== HNRNPH3 (Heteroous nuclear ribonucleoprotein H3) in Bos taurus ==

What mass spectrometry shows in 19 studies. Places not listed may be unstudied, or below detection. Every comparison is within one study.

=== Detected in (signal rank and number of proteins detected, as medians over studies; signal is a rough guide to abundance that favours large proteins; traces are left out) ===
* anterior pituitary	#600 of 3800 (1 study)
* blastocyst	#500 of 2200 (2 studies, 260 to 740)
* MDBK cells	#630 of 3100 (1 study)
* MDBK cells (Bos taurus with Caprine alphaherpesvirus 1)	#670 of 3100 (1 study)
* granulosa cells	#780 of 4100 (1 study)
* testis	#810 of 4400 (1 study)
* cumulus cells	#680 of 2100 (1 study)
* peripheral blood lymphocytes	#660 of 1900 (1 study)
* milk somatic cells	#610 of 1500 (1 study)
* rumen epithelium	#970 of 3000 (1 study)
* submandibular gland	#1000 of 3100 (1 study)
* 8-12 cell embryo	#800 of 1600 (1 study)
* arcuate nucleus	#1300 of 4300 (1 study)
* embryo	#880 of 1700 (1 study)
* 4-6 cell embryo	#890 of 1600 (1 study)
* endometrial epithelial cells	#900 of 1700 (1 study)
* kidney	#1700 of 5200 (1 study)
* corpus luteum	#970 of 1700 (1 study)

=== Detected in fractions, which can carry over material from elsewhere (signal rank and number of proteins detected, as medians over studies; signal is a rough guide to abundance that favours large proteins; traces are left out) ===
* endometrium, decellularized extracellular matrix	#210 of 1900 (1 study)
* oviduct, decellularized extracellular matrix	#360 of 2500 (1 study)
* ovarian medulla, decellularized extracellular matrix	#470 of 2200 (1 study)
* ovarian cortex, decellularized extracellular matrix	#490 of 1900 (1 study)
* heart, mitochondria	#990 of 3500 (1 study)

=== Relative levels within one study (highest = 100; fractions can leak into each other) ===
* blastocyst 100, 8-12 cell embryo 24, 4-6 cell embryo 21
* endometrium decellularized extracellular matrix 100, oviduct decellularized extracellular matrix 44, ovarian medulla decellularized extracellular matrix 30, ovarian cortex decellularized extracellular matrix 28

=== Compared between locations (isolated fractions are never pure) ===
* endometrium vs oviduct — Bos taurus decellularized extracellular matrix — 1.9x higher (n=10)
* outer cortex region 1 vs outer cortex region 2 — insoluble fraction of lens cortex fiber cells from bovine lenses — 2x lower (n=4)